PE P-22:1_20:4

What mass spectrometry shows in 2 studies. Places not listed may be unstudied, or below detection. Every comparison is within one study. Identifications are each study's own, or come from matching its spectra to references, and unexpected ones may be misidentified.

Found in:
- 1771 cells (Canis lupus familiaris)	1 study
- 17CM98 cells (Canis lupus familiaris)	1 study
- Abram cells (Canis lupus familiaris)	1 study
- Bliley cells (Canis lupus familiaris)	1 study
- C2 cells (Canis lupus familiaris)	1 study
- CML10C2 cells (Canis lupus familiaris)	1 study
- CMT12 cells (Canis lupus familiaris)	1 study
- CMT27 cells (Canis lupus familiaris)	1 study
- CTAC cells (Canis lupus familiaris)	1 study
- Cindy-HSA cells (Canis lupus familiaris)	1 study
- D17 cells (Canis lupus familiaris)	1 study
- DH82 cells (Canis lupus familiaris)	1 study
- Den-HSA cells (Canis lupus familiaris)	1 study
- Gracie cells (Canis lupus familiaris)	1 study
- HMPOS cells (Canis lupus familiaris)	1 study
- Jones cells (Canis lupus familiaris)	1 study
- Kinsey cells (Canis lupus familiaris)	1 study
- McKinley cells (Canis lupus familiaris)	1 study
- Nike cells (Canis lupus familiaris)	1 study
- OS24 cells (Canis lupus familiaris)	1 study
- OSA8 cells (Canis lupus familiaris)	1 study
- PARKS cells (Canis lupus familiaris)	1 study
- SB cells (Canis lupus familiaris)	1 study
- STSA-1 cells (Canis lupus familiaris)	1 study
- Tyler1 cells (Canis lupus familiaris)	1 study
- Tyler2 cells (Canis lupus familiaris)	1 study
- Yamane cells (Canis lupus familiaris)	1 study
- adrenal gland (Mus musculus)	1 study
- liver (Mus musculus)	1 study
- small intestine (Mus musculus)	1 study